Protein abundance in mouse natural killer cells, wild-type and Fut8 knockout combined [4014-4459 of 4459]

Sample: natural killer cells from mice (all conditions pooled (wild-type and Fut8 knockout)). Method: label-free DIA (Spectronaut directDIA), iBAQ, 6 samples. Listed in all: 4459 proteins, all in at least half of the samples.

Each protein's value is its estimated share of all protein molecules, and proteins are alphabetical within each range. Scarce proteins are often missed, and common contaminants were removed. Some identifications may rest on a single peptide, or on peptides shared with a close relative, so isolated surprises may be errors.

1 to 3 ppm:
- 9930111J21Rik2 (RIKEN cDNA 9930111J21 gene 2)
- Aar2 (Protein AAR2 homolog)
- Abhd5 (1-acylglycerol-3-phosphate O-acyltransferase ABHD5)
- Acbd6 (Acyl-CoA-binding domain-containing protein 6)
- Adgrg3 (Adhesion G protein-coupled receptor G3)
- Ap5b1 (AP-5 complex subunit beta-1)
- Arid2 (AT-rich interactive domain-containing protein 2)
- Atg13 (Autophagy-related protein 13)
- Atg2a (Autophagy-related protein 2 homolog A)
- Bicra (BRD4-interacting chromatin-remodeling complex-associated protein)
- Bpnt2 (Golgi-resident adenosine 3',5'-bisphosphate 3'-phosphatase)
- Bptf (Bromodomain PHD finger transcription factor)
- Brd1 (Bromodomain-containing protein 1)
- Bub1b (Mitotic checkpoint serine/threonine-protein kinase BUB1 beta)
- Card6 (Caspase recruitment domain family, member 6)
- Casc3 (Protein CASC3)
- Ccdc90b (Coiled-coil domain-containing protein 90B, mitochondrial)
- Cd9 (CD9 antigen)
- Cdkal1 (Threonylcarbamoyladenosine tRNA methylthiotransferase)
- Cdyl2 (Chromodomain Y-like protein 2)
- Cep192 (Centrosomal protein 192)
- Cep41 (Centrosomal protein of 41 kDa)
- Chek2 (Serine/threonine-protein kinase Chk2)
- Ciao3 (Cytosolic iron-sulfur assembly component 3)
- Clasrp (CLK4-associating serine/arginine rich protein)
- Cript (Cysteine-rich PDZ-binding protein)
- Ctdsp2 (Carboxy-terminal domain RNA polymerase II polypeptide A small phosphatase 2)
- Ctnnb1 (Catenin beta-1)
- Cyhr1 (Cysteine and histidine-rich protein 1)
- Daglb (Diacylglycerol lipase-beta)
- Dcaf11 (DDB1- and CUL4-associated factor 11)
- Dgcr8 (Microprocessor complex subunit DGCR8)
- Dis3l (DIS3-like exonuclease 1)
- Dus2 (tRNA-dihydrouridine(20) synthase [NAD(P)+]-like)
- Ep300 (Histone acetyltransferase p300)
- Epcam (Epithelial cell adhesion molecule)
- Fkbpl (FK506-binding protein-like)
- Gatad1 (GATA zinc finger domain-containing protein 1)
- Gcfc2 (Intron Large complex component GCFC2)
- Glt8d1 (Glycosyltransferase 8 domain-containing protein 1)
- Gm43738 (Predicted gene 43738)
- Golga4 (Golgin subfamily A member 4)
- Gpatch8 (G patch domain-containing protein 8)
- Gprin3 (G protein-regulated inducer of neurite outgrowth 3)
- Gse1 (Genetic suppressor element 1)
- Gstcd (Glutathione S-transferase C-terminal domain-containing protein)
- Gtf2h3 (General transcription factor IIH subunit 3)
- H13 (Histocompatibility 13)
- Hcfc2 (Host cell factor 2)
- Hdac4 (Histone deacetylase 4)
- Hdac8 (Histone deacetylase 8)
- Hltf (Helicase-like transcription factor)
- Hmgxb4 (HMG box domain-containing 4)
- Ifnar2 (Interferon alpha/beta receptor 2)
- Il17ra (Interleukin-17 receptor A)
- Impact (Protein IMPACT)
- Ip6k1 (Inositol hexakisphosphate kinase 1)
- Ipo13 (Importin-13)
- Itm2a (Integral membrane protein 2A)
- Kansl2 (KAT8 regulatory NSL complex subunit 2)
- Kansl3 (KAT8 regulatory NSL complex subunit 3)
- Kdm4c (Lysine-specific demethylase 4C)
- Kdm6a (Lysine-specific demethylase 6A)
- Kif23 (Kinesin-like protein KIF23)
- Klhdc2 (Kelch domain-containing protein 2)
- Klhl9 (Kelch-like protein 9)
- Kmt5c (Histone-lysine N-methyltransferase KMT5C)
- Krit1 (Krev interaction trapped protein 1)
- Limk2 (LIM domain kinase 2)
- Lrrc58 (Leucine-rich repeat-containing protein 58)
- Macf1 (Microtubule-actin cross-linking factor 1)
- Map3k4 (Mitogen-activated protein kinase kinase kinase 4)
- Marf1 (Meiosis regulator and mRNA stability factor 1)
- Mepce (7SK snRNA methylphosphate capping enzyme)
- Micu2 (Calcium uptake protein 2, mitochondrial)
- Mid1ip1 (Mid1-interacting protein 1)
- Mkrn2 (E3 ubiquitin-protein ligase makorin-2)
- Mllt3 (Protein AF-9)
- Mob3b (MOB kinase activator 3B)
- Mrm3 (rRNA methyltransferase 3, mitochondrial)
- Mrpl35 (Large ribosomal subunit protein bL35m)
- Mrpl51 (Large ribosomal subunit protein mL51)
- Mterf2 (Transcription termination factor 2, mitochondrial)
- N4bp1 (NEDD4-binding protein 1)
- Nadsyn1 (Glutamine-dependent NAD(+) synthetase)
- Ndel1 (Nuclear distribution protein nudE-like 1)
- Ndor1 (NADPH-dependent diflavin oxidoreductase 1)
- Nipal3 (NIPA-like protein 3)
- Nlrx1 (NLR family member X1)
- Noa1 (Nitric oxide-associated protein 1)
- Notch1 (Neurogenic locus notch homolog protein 1)
- Nqo1 (NAD(P)H dehydrogenase [quinone] 1)
- Nudt8 (Mitochondrial coenzyme A diphosphatase NUDT8)
- Numbl (Numb-like protein)
- Ogg1 (N-glycosylase/DNA lyase)
- Pcf11 (Pre-mRNA cleavage complex 2 protein Pcf11)
- Pcmtd2 (Protein-L-isoaspartate O-methyltransferase domain-containing protein 2)
- Phf2 (Lysine-specific demethylase PHF2)
- Pias4 (E3 SUMO-protein ligase PIAS4)
- Pik3cb (Phosphatidylinositol 4,5-bisphosphate 3-kinase catalytic subunit beta isoform)
- Pik3r5 (Phosphoinositide 3-kinase regulatory subunit 5)
- Plin3 (Perilipin-3)
- Polk (DNA polymerase kappa)
- Prmt7 (Protein arginine N-methyltransferase 7)
- Pvr (Poliovirus receptor)
- R3hcc1l (Coiled-coil domain-containing protein R3HCC1L)
- Rab2b (Ras-related protein Rab-2B)
- Racgap1 (Rac GTPase-activating protein 1)
- Rasa4 (Ras GTPase-activating protein 4)
- Rbm12b2 (RNA-binding protein 12B-B)
- Rgs1 (Regulator of G-protein signaling 1)
- Rhbdf2 (Inactive rhomboid protein 2)
- Rhoq (Rho-related GTP-binding protein RhoQ)
- Rlim (E3 ubiquitin-protein ligase RLIM)
- Rpusd4 (Pseudouridylate synthase RPUSD4, mitochondrial)
- Rtp4 (Receptor-transporting protein 4)
- Scaf1 (Splicing factor, arginine/serine-rich 19)
- Scoc (Short coiled-coil protein)
- Sema4b (Semaphorin-4B)
- Setx (Probable helicase senataxin)
- Shq1 (Protein SHQ1 homolog)
- Slc12a9 (Solute carrier family 12 member 9)
- Slc23a2 (Solute carrier family 23 member 2)
- Slc25a40 (Mitochondrial glutathione transporter SLC25A40)
- Slc25a45 (Solute carrier family 25 member 45)
- Slc35a1 (CMP-sialic acid transporter)
- Smg9 (Nonsense-mediated mRNA decay factor SMG9)
- Smpd2 (Sphingomyelin phosphodiesterase 2)
- Snapc4 (snRNA-activating protein complex subunit 4)
- Srfbp1 (Serum response factor-binding protein 1)
- Tarbp1 (tRNA (guanosine(18)-2'-O)-methyltransferase TARBP1)
- Tcp11l2 (T-complex protein 11-like protein 2)
- Tec (Tyrosine-protein kinase)
- Tha1 (L-threonine aldolase)
- Tipin (TIMELESS-interacting protein)
- Tmem38b (Trimeric intracellular cation channel type B)
- Tnfrsf10b (Tumor necrosis factor receptor superfamily member 10B)
- Tnrc6b (Trinucleotide repeat-containing gene 6B protein)
- Trappc9 (Trafficking protein particle complex subunit 9)
- Triap1 (TP53-regulated inhibitor of apoptosis 1)
- Trio (Triple functional domain protein)
- Tsc1 (Hamartin)
- Ttyh3 (Protein tweety homolog 3)
- Vezf1 (Vascular endothelial zinc finger 1)
- Vma12 (Vacuolar ATPase assembly protein VMA12)
- Vps37a (Vacuolar protein sorting-associated protein 37A)
- Wdfy1 (WD repeat and FYVE domain-containing protein 1)
- Wdtc1 (WD and tetratricopeptide repeats protein 1)
- Xiap (E3 ubiquitin-protein ligase XIAP)
- Xpo6 (Exportin-6)
- Zbtb1 (Zinc finger and BTB domain-containing protein 1)
- Zbtb14 (Zinc finger and BTB domain-containing protein 14)
- Zcrb1 (Zinc finger CCHC-type and RNA-binding motif-containing protein 1)
- Zdhhc3 (Palmitoyltransferase ZDHHC3)
- Znf280c (Zinc finger protein 280C)
- Zswim8 (Zinc finger SWIM domain-containing protein 8)
- Zyg11b (Protein zyg-11 homolog B)

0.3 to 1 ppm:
- Aars2 (Alanine--tRNA ligase, mitochondrial)
- Abcb8 (Mitochondrial potassium channel ATP-binding subunit)
- Abhd15 (Protein ABHD15)
- Acss1 (Acetyl-coenzyme A synthetase 2-like, mitochondrial)
- Acvr2a (Activin receptor type-2A)
- Adnp2 (Activity-dependent neuroprotector homeobox protein 2)
- Akap9 (A-kinase anchor protein 9)
- Aldh1l1 (Cytosolic 10-formyltetrahydrofolate dehydrogenase)
- Ankrd52 (Serine/threonine-protein phosphatase 6 regulatory ankyrin repeat subunit C)
- Anln (Anillin)
- Ap4e1 (AP-4 complex subunit epsilon-1)
- Ap4m1 (AP-4 complex subunit mu-1)
- Aplp2 (Amyloid-like protein 2)
- Arhgap10 (Rho GTPase-activating protein 10)
- Arhgap27 (Rho GTPase-activating protein 27)
- Ash1l (Histone-lysine N-methyltransferase ASH1L)
- Atf7 (Cyclic AMP-dependent transcription factor ATF-7)
- Atg2b (Autophagy-related protein 2 homolog B)
- Atn1 (Atrophin-1)
- Atp10a (Phospholipid-transporting ATPase VA)
- Atp13a3 (Polyamine-transporting ATPase 13A3)
- Atrn (Attractin)
- B4gat1 (Beta-1,4-glucuronyltransferase 1)
- Bap1 (Ubiquitin carboxyl-terminal hydrolase BAP1)
- Bltp3b (Bridge-like lipid transfer protein family member 3B)
- Braf (Serine/threonine-protein kinase B-raf)
- C4b (Complement C4-B)
- Cant1 (Soluble calcium-activated nucleotidase 1)
- Carmil2 (Capping protein, Arp2/3 and myosin-I linker protein 2)
- Ccdc102a (Coiled-coil domain-containing protein 102A)
- Ccdc88c (Protein Daple)
- Ccna2 (Cyclin-A2)
- Cdc27 (Cell division cycle protein 27 homolog)
- Cdk12 (Cyclin-dependent kinase 12)
- Cdk5rap1 (Mitochondrial tRNA methylthiotransferase CDK5RAP1)
- Cdkn2b (Cyclin-dependent kinase 4 inhibitor B)
- Cenpf (Centromere protein F)
- Cenpi (Centromere protein I)
- Cenpu (Centromere protein U)
- Chd1 (Chromodomain-helicase-DNA-binding protein 1)
- Chfr (E3 ubiquitin-protein ligase CHFR)
- Chst11 (Carbohydrate sulfotransferase 11)
- Cnep1r1 (Nuclear envelope phosphatase-regulatory subunit 1)
- Crbn (Protein cereblon)
- Cry1 (Cryptochrome-1)
- Csf2rb (Cytokine receptor common subunit beta)
- Cyp4v2 (Cytochrome P450 4V2)
- Daam1 (Disheveled-associated activator of morphogenesis 1)
- Dapp1 (Dual adapter for phosphotyrosine and 3-phosphotyrosine and 3-phosphoinositide)
- Dcp2 (m7GpppN-mRNA hydrolase)
- Ddx59 (Probable ATP-dependent RNA helicase DDX59)
- Dgka (Diacylglycerol kinase alpha)
- Dhx40 (Probable ATP-dependent RNA helicase DHX40)
- Dpagt1 (UDP-N-acetylglucosamine--dolichyl-phosphate N-acetylglucosaminephosphotransferase)
- Drosha (Ribonuclease 3)
- Dsp (Desmoplakin)
- Dusp5 (Dual specificity protein phosphatase)
- Edem2 (ER degradation-enhancing alpha-mannosidase-like protein 2)
- Entpd6 (Ectonucleoside triphosphate diphosphohydrolase 6)
- Entpd7 (Ectonucleoside triphosphate diphosphohydrolase 7)
- Epg5 (Ectopic P granules protein 5 homolog)
- Errfi1 (ERBB receptor feedback inhibitor 1)
- Exoc6b (Exocyst complex component 6B)
- Fbxl15 (F-box/LRR-repeat protein 15)
- Fbxo38 (F-box only protein 38)
- Fitm2 (Acyl-coenzyme A diphosphatase FITM2)
- Fiz1 (Flt3-interacting zinc finger protein 1)
- Flywch1 (FLYWCH-type zinc finger-containing protein 1)
- Fuca2 (Plasma alpha-L-fucosidase)
- Gan (Gigaxonin)
- Gatm (Glycine amidinotransferase, mitochondrial)
- Gba2 (Non-lysosomal glucosylceramidase)
- Gdap2 (Ganglioside-induced differentiation-associated protein 2)
- Gga2 (ADP-ribosylation factor-binding protein GGA2)
- Ghdc (GH3 domain-containing protein)
- Gm17190 (Predicted gene 17190)
- Gnb4 (Guanine nucleotide-binding protein subunit beta-4)
- Gpr141 (Probable G-protein coupled receptor 141)
- Gpr89 (Golgi pH regulator)
- Ibtk (Inhibitor of Bruton tyrosine kinase)
- Irs2 (Insulin receptor substrate 2)
- Itga3 (Integrin alpha-3)
- Itpr1 (Inositol 1,4,5-trisphosphate-gated calcium channel ITPR1)
- Kdm3a (Lysine-specific demethylase 3A)
- Kif18b (Kinesin-like protein KIF18B)
- Kifbp (KIF-binding protein)
- Lnx2 (Ligand of Numb protein X 2)
- Lpcat1 (Lysophosphatidylcholine acyltransferase 1)
- Lrrc75a (Leucine-rich repeat-containing protein 75A)
- Lsm11 (U7 snRNA-associated Sm-like protein LSm11)
- Maco1 (Macoilin)
- Map2k5 (Dual specificity mitogen-activated protein kinase kinase 5)
- Mars2 (Methionine--tRNA ligase, mitochondrial)
- Med13 (Mediator of RNA polymerase II transcription subunit 13)
- Med29 (Mediator of RNA polymerase II transcription subunit 29)
- Mfn1 (Mitofusin-1)
- Mib1 (E3 ubiquitin-protein ligase MIB1)
- Morc2a (ATPase MORC2A)
- Msrb2 (Methionine-R-sulfoxide reductase B2, mitochondrial)
- Mt1 (Metallothionein-1)
- Mtg1 (Mitochondrial ribosome-associated GTPase 1)
- Mtmr14 (Phosphatidylinositol-3,5-bisphosphate 3-phosphatase MTMR14)
- Mtr (Methionine synthase)
- Myo10 (Unconventional myosin-X)
- Nckipsd (NCK-interacting protein with SH3 domain)
- Ndc80 (Kinetochore protein NDC80 homolog)
- Nfrkb (Nuclear factor related to kappa-B-binding protein)
- Nfx1 (Transcriptional repressor NF-X1)
- Nin (Ninein)
- Nisch (Nischarin)
- Nmnat1 (Nicotinamide/nicotinic acid mononucleotide adenylyltransferase 1)
- Nom1 (Nucleolar MIF4G domain-containing protein 1)
- Nprl2 (GATOR1 complex protein NPRL2)
- Nsrp1 (Nuclear speckle splicing regulatory protein 1)
- Nufip1 (FMR1-interacting protein NUFIP1)
- Orc1 (Origin recognition complex subunit 1)
- Pank4 (4'-phosphopantetheine phosphatase)
- Paqr4 (Progestin and adipoQ receptor family member 4)
- Pask (PAS domain-containing serine/threonine-protein kinase)
- Paxip1 (PAX-interacting protein 1)
- Pced1b (PC-esterase domain-containing protein 1B)
- Pde7a (High affinity cAMP-specific 3',5'-cyclic phosphodiesterase 7A)
- Pear1 (Platelet endothelial aggregation receptor 1)
- Pex1 (Peroxisomal ATPase PEX1)
- Pex6 (Peroxisomal ATPase PEX6)
- Phrf1 (PHD and RING finger domain-containing protein 1)
- Pi4k2b (Phosphatidylinositol 4-kinase type 2-beta)
- Plcb3 (1-phosphatidylinositol 4,5-bisphosphate phosphodiesterase beta-3)
- Plekhm1 (Pleckstrin homology domain-containing family M member 1)
- Poglut2 (Protein O-glucosyltransferase 2)
- Polr3a (DNA-directed RNA polymerase subunit)
- Polr3e (DNA-directed RNA polymerase III subunit RPC5)
- Pomk (Protein O-mannose kinase)
- Ppm1d (Protein phosphatase 1D)
- Ppp1r3b (Protein phosphatase 1 regulatory subunit 3B)
- Prag1 (Inactive tyrosine-protein kinase PRAG1)
- Prkdc (DNA-dependent protein kinase catalytic subunit)
- Prl7c1 (Prolactin-7C1)
- Prr12 (Proline-rich protein 12)
- Ptar1 (Protein prenyltransferase alpha subunit repeat-containing 1)
- Ptdss1 (Phosphatidylserine synthase 1)
- Ptpn3 (Tyrosine-protein phosphatase non-receptor type 3)
- Q8BGC1 (UPF0489 protein C5orf22 homolog)
- Q922M7 (Ashwin)
- Qsox1 (Sulfhydryl oxidase 1)
- Rab33b (Ras-related protein Rab-33B)
- Raph1 (Ras association (RalGDS/AF-6) and pleckstrin homology domains 1)
- Rara (Retinoic acid receptor alpha)
- Rcbtb1 (RCC1 and BTB domain-containing protein 1)
- Rfxank (DNA-binding protein RFXANK)
- Rictor (Rapamycin-insensitive companion of mTOR)
- Ripor1 (Rho family-interacting cell polarization regulator 1)
- Rnf214 (RING finger protein 214)
- Scap (Sterol regulatory element-binding protein cleavage-activating protein)
- Scrib (Protein scribble homolog)
- Sde2 (Splicing regulator SDE2)
- Setd2 (Histone-lysine N-methyltransferase SETD2)
- Slc39a1 (Zinc transporter ZIP1)
- Slc7a3 (Cationic amino acid transporter 3)
- Slfn8 (Schlafen family member 8)
- Smg5 (Nonsense-mediated mRNA decay factor SMG5)
- Spg11 (Spatacsin)
- Spred1 (Sprouty-related, EVH1 domain-containing protein 1)
- Srgn (Serglycin)
- St3gal4 (CMP-N-acetylneuraminate-beta-galactosamide-alpha-2,3-sialyltransferase 4)
- Stk11ip (Serine/threonine-protein kinase 11-interacting protein)
- Tacc2 (Transforming acidic coiled-coil-containing protein 2)
- Taf1c (TATA box-binding protein-associated factor RNA polymerase I subunit C)
- Taok1 (Serine/threonine-protein kinase TAO1)
- Taok2 (Serine/threonine-protein kinase TAO2)
- Tars3 (Threonine--tRNA ligase 2, cytoplasmic)
- Tasor (Protein TASOR)
- Tgs1 (Trimethylguanosine synthase)
- Tmem177 (Transmembrane protein 177)
- Tmem40 (Transmembrane protein 40)
- Top1mt (DNA topoisomerase I, mitochondrial)
- Topbp1 (DNA topoisomerase 2-binding protein 1)
- Trim13 (E3 ubiquitin-protein ligase TRIM13)
- Trub2 (Pseudouridylate synthase TRUB2, mitochondrial)
- Ttf1 (Transcription termination factor 1)
- Tti1 (TELO2-interacting protein 1 homolog)
- Txndc16 (Thioredoxin domain-containing protein 16)
- Ulk3 (Serine/threonine-protein kinase ULK3)
- Wdr7 (WD repeat-containing protein 7)
- Xylt2 (Xylosyltransferase 2)
- Zc3h10 (Zinc finger CCCH domain-containing protein 10)
- Zdhhc6 (Palmitoyltransferase ZDHHC6)
- Zhx2 (Zinc fingers and homeoboxes protein 2)
- Zkscan1 (Zinc finger protein with KRAB and SCAN domains 1)
- Zmat3 (Zinc finger matrin type 3)
- Zmym2 (Zinc finger MYM-type protein 2)
- Znf654 (Zinc finger protein 654)
- Znf655 (Zinc finger protein 655)
- Znf668 (Zinc finger protein 668)
- Znf771 (Zinc finger protein 771)
- Znf865 (Zinc finger protein 865)
- Znfx1 (NFX1-type zinc finger-containing protein 1)

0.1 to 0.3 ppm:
- Abl1 (Tyrosine-protein kinase ABL1)
- Alkbh8 (tRNA (carboxymethyluridine(34)-5-O)-methyltransferase ALKBH8)
- Alpk2 (Alpha-protein kinase 2)
- Als2 (Alsin)
- Bclaf3 (BCLAF1 and THRAP3 family member 3)
- C3 (Complement C3)
- Ca5b (Carbonic anhydrase 5B, mitochondrial)
- Cep20 (Centrosomal protein 20)
- Dennd1a (DENN domain-containing protein 1A)
- Dsg2 (Desmoglein-2)
- Ect2 (Protein ECT2)
- Epc1 (Enhancer of polycomb homolog 1)
- Espl1 (Separin)
- F13b (Coagulation factor XIII B chain)
- Fam120b (Constitutive coactivator of peroxisome proliferator-activated receptor gamma)
- Farp1 (FERM, ARHGEF and pleckstrin domain-containing protein 1)
- Fbh1 (F-box DNA helicase 1)
- Fbxo5 (F-box only protein 5)
- Fcsk (L-fucose kinase)
- Fgb (Fibrinogen beta chain)
- Fig4 (Polyphosphoinositide phosphatase)
- Fyco1 (FYVE and coiled-coil domain-containing protein 1)
- Hace1 (E3 ubiquitin-protein ligase HACE1)
- Haus2 (HAUS augmin-like complex subunit 2)
- Heatr5a (HEAT repeat-containing protein 5A)
- Herc1 (HECT and RLD domain-containing E3 ubiquitin protein ligase family member 1)
- Ifi206 (Interferon-activated gene 206)
- Itpkb (Kinase)
- Lrrc8a (Volume-regulated anion channel subunit LRRC8A)
- Map3k3 (Mitogen-activated protein kinase kinase kinase 3)
- Meak7 (MTOR-associated protein MEAK7)
- Mfsd14b (Hippocampus abundant transcript-like protein 1)
- Myo18b (Myosin XVIIIb)
- Neurl3 (E3 ubiquitin-protein ligase NEURL3)
- Nf1 (Neurofibromin)
- Nfxl1 (Nuclear transcription factor, X-box-binding-like 1)
- Nrp1 (Neuropilin-1)
- Ormdl1 (ORM1-like protein 1)
- Ostm1 (Osteopetrosis-associated transmembrane protein 1)
- Ptgs1 (Prostaglandin G/H synthase 1)
- Rad17 (Cell cycle checkpoint protein RAD17)
- Rad54l (DNA repair and recombination protein RAD54-like)
- Rb1 (Retinoblastoma-associated protein)
- Rest (RE1-silencing transcription factor)
- Rilpl1 (RILP-like protein 1)
- Rpap2 (Putative RNA polymerase II subunit B1 CTD phosphatase Rpap2)
- Rspry1 (RING finger and SPRY domain-containing protein 1)
- Setd1b (Histone-lysine N-methyltransferase SETD1B)
- Spice1 (Spindle and centriole-associated protein 1)
- Syn1 (Synapsin-1)
- Syne1 (Nesprin-1)
- Tcf20 (Transcription factor 20)
- Tep1 (Telomerase protein component 1)
- Thap12 (52 kDa repressor of the inhibitor of the protein kinase)
- Tiam2 (Rho guanine nucleotide exchange factor TIAM2)
- Trim24 (Transcription intermediary factor 1-alpha)
- Trit1 (tRNA dimethylallyltransferase)
- Ttc19 (Tetratricopeptide repeat protein 19, mitochondrial)
- Ttk (Dual specificity protein kinase TTK)
- Txndc11 (Thioredoxin domain-containing protein 11)
- Usp11 (Ubiquitin carboxyl-terminal hydrolase 11)
- Usp45 (Ubiquitin carboxyl-terminal hydrolase 45)
- Wdfy2 (WD repeat and FYVE domain-containing protein 2)
- Wdr47 (WD repeat-containing protein 47)
- Zc3h12a (Endoribonuclease ZC3H12A)
- Zfpm1 (Zinc finger protein ZFPM1)
- Znf276 (Zinc finger protein 276)
- Znf318 (Zinc finger protein 318)
- Znf608 (Zinc finger protein 608)
- Znf629 (Zinc finger protein 629)
- Znf687 (Zinc finger protein 687)

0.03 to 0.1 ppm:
- Casp8ap2 (CASP8-associated protein 2)
- Cep152 (Centrosomal protein of 152 kDa)
- Galnt4 (Polypeptide N-acetylgalactosaminyltransferase 4)
- Insrr (Insulin receptor-related protein)
- Kdm5b (Lysine-specific demethylase 5B)
- Kif20b (Kinesin-like protein KIF20B)
- Luzp1 (Leucine zipper protein 1)
- Miga1 (Mitoguardin 1)
- Paat (ATPase PAAT)
- Plod1 (Procollagen-lysine,2-oxoglutarate 5-dioxygenase 1)
- Prdm2 (PR domain-containing 2, with ZNF domain)
- Smurf2 (E3 ubiquitin-protein ligase SMURF2)
- Sos1 (Son of sevenless homolog 1)
- Szt2 (KICSTOR complex protein SZT2)
- Trim30d (Tripartite motif-containing 30D)
- Ube3b (Ubiquitin-protein ligase E3B)
- Usp28 (Ubiquitin carboxyl-terminal hydrolase 28)
- Znf526 (Zinc finger protein 526)

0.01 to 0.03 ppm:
- Arhgap6 (Rho GTPase-activating protein 6)
- Cep350 (Centrosome-associated protein 350)
- Zfyve26 (Zinc finger FYVE domain-containing protein 26)